TGGT1_288750, ubiquinol-cytochrome c reductase in Toxoplasma gondii

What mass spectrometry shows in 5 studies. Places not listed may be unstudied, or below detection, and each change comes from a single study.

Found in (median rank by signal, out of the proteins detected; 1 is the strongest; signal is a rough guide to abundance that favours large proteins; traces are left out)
tachyzoites | rank 490 of 4400 (3 studies, 330 to 670)
cultured cells | rank 430 of 2600 (1 study)

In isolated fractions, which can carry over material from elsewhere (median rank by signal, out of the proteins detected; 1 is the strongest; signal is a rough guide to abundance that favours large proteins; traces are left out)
tachyzoites, cytoskeleton | rank 260 of 980 (1 study)